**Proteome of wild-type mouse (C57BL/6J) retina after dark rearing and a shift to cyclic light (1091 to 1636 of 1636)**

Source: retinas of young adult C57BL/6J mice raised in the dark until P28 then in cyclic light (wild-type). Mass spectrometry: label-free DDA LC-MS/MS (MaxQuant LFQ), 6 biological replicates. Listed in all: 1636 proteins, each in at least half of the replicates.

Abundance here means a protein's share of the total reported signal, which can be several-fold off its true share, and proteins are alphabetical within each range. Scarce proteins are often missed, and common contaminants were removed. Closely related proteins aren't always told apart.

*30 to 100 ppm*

- Aarsd1
- Abcf1
- Abhd12
- Abhd14b
- Acaa2
- Acad9
- Acadm
- Acadvl
- Aco1
- Acot13
- Acsl1
- Actr10
- Actr2
- Acyp2
- Add2
- Adk
- Adprs
- Adss1
- Afg3l2
- Ago2
- Ahnak
- Aifm1
- Aimp1
- Aimp2
- Aip
- Aipl1
- Akr1b10
- Aldh1l1
- Aldh6a1
- Aldh9a1
- Alg2
- Amer2
- Ank3
- Anxa2
- Anxa7
- Ap2s1
- Ap3m2
- Apeh
- Apoa1
- Apoe
- Apool
- Arf4
- Arf6
- Arglu1
- Ark2n
- Arl6
- Arl6ip1
- Arl8b
- Arpc2
- Arpc5
- Arpc5l
- Arr3
- Asah1
- Asl
- Ass1
- Atad3a
- Atic
- Atp1a2
- Atp2a1
- Atp2b4
- Atp5f1e
- Atxn10
- Atxn2l
- Bbs1
- Bcl2l13
- Bclaf1
- Blvra
- Btf3
- Bub3
- Cab39
- Cacna2d2
- Calu
- Capn2
- Cars1
- Cask
- Cbx5
- Ccar1
- Ccdc126
- Cdk5
- Celf2
- Cfl2
- Chchd6
- Chd4
- Ciapin1
- Ckap5
- Cmas
- Cmtr1
- Cnbp
- Cnpy2
- Col2a1
- Comt
- Copb1
- Copb2
- Cops7a
- Cops8
- Coro1b
- Coro2b
- Cpne6
- Cpsf6
- Cpt1a
- Cpt2
- Crabp1
- Crip2
- Crk
- Csde1
- Cstf2
- Ctcf
- Ctnnbl1
- Cttn
- Cul4a
- Cyb5b
- Cyb5r3
- Cyfip2
- Cygb
- Cyp2d22
- Dbnl
- Dclk1
- Dct
- Dctn4
- Ddx19a
- Ddx42
- Ddx46
- Dhdh
- Dlg1
- Dnajc11
- Dpf3
- Dpp6
- Dusp3
- Edf1
- Efhd2
- Ehd3
- Eif1ax/Eif1a
- Eif1b
- Eif3b
- Eif3c
- Eif3e
- Eif3g
- Eif3h
- Eif3i
- Eif3j1/Eif3j2
- Eif3l
- Eif4g2
- Elavl3
- Ensa
- Ephx2
- Erp44
- Fabp7
- Fam114a2
- FAM120A
- Farsb
- Fbn1
- Fen1
- Fhl1
- Fkbp2
- Fkbp8
- Fn3krp
- Fundc2
- Fxr1
- G3bp1
- Gad1
- Gbe1
- Glrx3
- Glyr1
- Gmps
- Gnaq
- Gnas
- Gorasp2
- Gpr37
- Gprin1
- Gps1
- Gpx1
- Grb2
- Grcc10
- Gtf2f2
- Gtf2i
- Gtpbp1
- Guca1a
- Gucy1a1
- Hadh
- Hcfc1
- Hdac1
- Hdgfl2
- Hdhd2
- Hdlbp
- Hibch
- Hnrnpll
- Hnrnpul1
- Hpca
- Hpf1
- Hsdl1
- Huwe1
- Iars2
- Ide
- Idi1
- Igsf8
- Iqsec3
- Isca2
- Ivd
- Kars1
- Kcnb1
- Khdrbs3
- Kif5c
- Kpna3
- Kpna4
- Ktn1
- Lamc1
- Lgals1
- Lonp1
- Lrpap1
- Lrpprc
- Lsm6
- Lsm8
- Ly6h
- Lypla2
- Macf1
- Madd
- Manf
- Map1a
- Map3k19
- Map7
- Mapk3
- Mapre1
- Mars1
- Mat2a
- Me2
- Metap2
- Mpp4
- Mta2
- Mtch2
- Mtdh
- Myg1
- Myh14
- Nae1
- Nampt
- Nans
- Nap1l4
- Naxd
- Ncbp1
- Ndufb4
- Ndufb7
- Ndufb8
- Ndufs2
- Nebl
- Nectin1
- Nedd4
- Nefm
- Nfasc
- Nlgn2/Nlgn1
- Nmt1
- Nomo1
- Nop58
- Npl
- Nrxn3
- Nt5e
- Nup62
- Nutf2
- Obp1a
- Ogdhl
- Optn
- Pacs1
- Padi2
- Pafah1b3
- Pals2
- Parp1
- Pc
- Pcbp4
- Pcnp
- Pcp4l1
- Pdap1
- Pdcd5
- Pdcd6
- Pdcd6ip
- Pde6c
- Pdhx
- Pds5b
- Pfdn1
- Pfdn2
- Phyhipl
- Pin1
- Pin4
- Pip4k2b
- Pip5k1c
- Pitpnm1
- Pnn
- Poldip3
- Pon1
- Por
- Ppil1
- Ppm1a
- Ppm1e
- Ppm1g
- Ppp1cb
- Ppp1cc
- Ppp1r1a
- Ppp3ca
- Prkar1a
- Prkar2b
- Prmt1
- Prmt5
- Psat1
- Psmb3
- Psmc2
- Psmc5
- Psmd1
- Psmd13
- Psmd14
- Psmd3
- Psmd6
- Psmd8
- Psmd9
- Psme1
- Psme3
- Ptgds
- Ptpa
- Ptpn11
- Ptprz1
- Qars1
- Rab21
- Rab35
- Rad23a
- Ranbp3
- Rangap1
- Rbbp7
- Rbbp9
- Rbm25
- Rbmx
- Rdh11
- Rdh5
- Rhot1
- Rida
- Rnmt
- RO60
- Rpl38
- Rsl1d1
- RtcA
- Ruvbl2
- Samm50
- Sart3
- Scrn3
- Sec14l2
- Sec24c
- Sec31a
- Sephs1
- Septin2
- Septin3
- Sf3b4
- Sgtb
- Sh3glb2
- Skic8
- Slc4a7
- Slc6a9
- Smarca4
- Smarca5
- Smarce1
- Smc1a
- Sms
- Snd1
- Snrnp40
- Snrpb2
- Snrpf
- Snrpn/Snrpb
- Sntb1
- Snw1
- Snx1
- Snx12
- Snx3
- Snx5
- Spag7
- Srrm1
- Srrm2
- Srsf10
- Ssr4
- Ssrp1
- Stoml2
- Strap
- Sugt1
- Supt5h
- Syap1
- Syngr1
- Syngr3
- Tbca
- Tcerg1
- Terf2ip
- Thop1
- Thyn1
- Timm13
- Timm9
- Tln2
- Tmed7
- Tmod2
- Tmx3
- Tmx4
- Tom1l2
- Tpd52l2
- Tpm4
- Tpp1
- Trappc3
- Trim2
- Tsnax
- Tsr2
- Twf1
- Txndc17
- Ube2d2/Ube2d3
- Ube2m
- Ublcp1
- Ubtf
- Ubxn7
- Ufm1
- Uggt1
- Upf1
- Uso1
- Usp14
- Usp7
- Vat1
- Vbp1
- Vcl
- Vps26b
- Xrn2
- Zfr
- Znf385a
- Znf512

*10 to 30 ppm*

- Acat2
- Acot1/Acot2
- Acss2
- Actl6a
- Adnp
- Alad
- Ampd2
- Ap1m1
- Ap3s2
- Arfgap1
- Arpc1a
- Atad1
- Bbs2
- Bphl
- Caskin1
- Casz1
- Cd200
- Cdkn2aip
- Cds1
- Ckm
- Clic6
- Clu
- Cnpy3
- Col1a1
- Col4a2
- Cope
- Ctnnd2
- Cyrib
- Dctn5
- Ddi2
- Dnmt3a
- Eif4e
- Eif4g3
- Emb
- Eps15l1
- Ezr
- Frg1
- Gabpa
- Glmn
- Hars1
- Hspb1
- Htatsf1
- Iars1
- Icmt
- Ik
- Kif1a
- Kif21a
- Lactb
- Lamp2
- Lars1
- Lrp1
- Luc7l
- M6pr
- Mbnl1/Mbnl2
- Mcu
- Mef2d
- Mlec
- Mtarc2
- Nadk2
- Ncam2
- Nceh1
- Ndufb9
- Nid1
- Nlgn3
- Nol3
- Nt5c
- Numa1
- Obp1b
- Osgep
- Pclo
- Pcmtd2
- Pgm2
- Pgm3
- Pgrmc2
- Phf5a
- Pitpnb
- Polr2a
- Polr2b
- Ppm1h
- Ppp2r2a
- Pqbp1
- Praf2
- Prpf40a
- Prpf6
- Ralb
- Ranbp2
- Rbm3
- Rcc2
- Slc27a1
- Slc7a5
- Slc8a1
- Sltm
- Smndc1
- Snap47
- Sptb
- Src/Fyn/Yes1
- Sri
- Ssbp1
- Tagln2
- Tbcb
- Tbcc
- Tfam
- Tfrc
- Thoc2
- Tiprl
- Tjp2
- Tln1
- Tmem109
- Tomm40
- Tpm1
- Tra2a
- Trnt1
- Tsg101
- Ttc8
- U2surp
- Uck1/Uck2
- Vezf1
- Wbp11
- Zranb2

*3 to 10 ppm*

- Col1a2
- Flna
- Hspg2
- Pi4ka
- Plaa
- Prpf4